## BMAL1 co-immunoprecipitation from mouse liver nucleoli at ZT20, compared with IgG control

The clock protein BMAL1 has been found in nucleoli, the nuclear compartments where ribosomal RNA is transcribed and processed into mature rRNA. Endogenous BMAL1 was immunoprecipitated from nucleolar fractions of wild-type mouse livers collected at ZT20, during the active dark phase. These pull-downs were compared with a rabbit IgG pull-down from pooled nucleoplasmic and nucleolar material.

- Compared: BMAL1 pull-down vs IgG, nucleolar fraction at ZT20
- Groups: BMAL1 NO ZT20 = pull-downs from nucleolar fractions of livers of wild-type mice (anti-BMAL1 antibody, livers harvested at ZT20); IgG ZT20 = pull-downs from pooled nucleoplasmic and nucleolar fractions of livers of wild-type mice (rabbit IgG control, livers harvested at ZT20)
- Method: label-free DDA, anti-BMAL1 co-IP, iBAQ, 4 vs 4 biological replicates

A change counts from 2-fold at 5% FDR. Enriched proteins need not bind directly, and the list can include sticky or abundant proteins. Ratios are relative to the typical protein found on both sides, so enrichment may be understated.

Of 890 proteins compared, 29 were enriched.

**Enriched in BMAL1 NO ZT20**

| gene name | protein | fold | replicates agreeing |
| --- | --- | --- | --- |
| Bmal1 | Basic helix-loop-helix ARNT-like protein 1 | 2500× | 4/4 |
| Rab3ip | Rab-3A-interacting protein | 130× | 4/4 |
| Lpl | Lipoprotein lipase | 37× | 4/4 |
| Dock7 | Dedicator of cytokinesis protein 7 | 14× | 4/4 |
| Tmem102 | Transmembrane protein 102 | 14× | 4/4 |
| Ppa2 | Inorganic pyrophosphatase 2, mitochondrial | 11× | 4/4 |
| Itprid2 | Protein ITPRID2 | 7× | 4/4 |
| Flnb | Filamin-B | 5.3× | 4/4 |
| Slc39a7 | Zinc transporter SLC39A7 | 5.1× | 4/4 |
| Asgr2 | Asialoglycoprotein receptor 2 | 4.7× | 4/4 |
| Flna | Filamin-A | 4× | 4/4 |
| Jup | Junction plakoglobin | 3.5× | 4/4 |
| Nhp2 | H/ACA ribonucleoprotein complex subunit 2 | 3.4× | 4/4 |
| Srprb | Signal recognition particle receptor subunit beta | 3.3× | 4/4 |
| Mybbp1a | Myb-binding protein 1A | 3.3× | 4/4 |
| Ndufb10 | NADH dehydrogenase [ubiquinone] 1 beta subcomplex subunit 10 | 3.2× | 4/4 |
| Asgr1 | Asialoglycoprotein receptor 1 | 3.1× | 4/4 |
| Cox4i1 | Cytochrome c oxidase subunit 4 isoform 1, mitochondrial | 2.6× | 4/4 |
| Ncl | Nucleolin | 2.5× | 4/4 |
| Mlycd | Malonyl-CoA decarboxylase, mitochondrial | 2.4× | 4/4 |
| Cyb5a | Cytochrome b5 | 2.3× | 4/4 |
| Ddx21 | Nucleolar RNA helicase 2 | 2.1× | 4/4 |
| Rpn2 | Dolichyl-diphosphooligosaccharide--protein glycosyltransferase subunit 2 | 2.1× | 4/4 |

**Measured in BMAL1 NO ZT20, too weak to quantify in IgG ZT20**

| gene | description | replicates detected |
| --- | --- | --- |
| Ilkap | Integrin-linked kinase-associated serine/threonine phosphatase 2C | 4/4 |
| Cracr2b | EF-hand calcium-binding domain-containing protein 4A | 4/4 |
| Lrch3 | DISP complex protein LRCH3 | 4/4 |
| Ralgapa1 | Ral GTPase-activating protein subunit alpha-1 | 4/4 |
| Pisd | Phosphatidylserine decarboxylase proenzyme, mitochondrial | 4/4 |
| Rnf213 | E3 ubiquitin-protein ligase RNF213 | 4/4 |

Nucleolin, the helicase DDX21, the H/ACA snoRNP subunit NHP2 and MYBBP1A are enriched, all nucleolar proteins involved in ribosome biogenesis. Mitochondrial respiratory chain subunits and endoplasmic reticulum proteins such as the signal recognition particle receptor also appear. These likely reflect carryover in a nucleolar preparation from whole liver.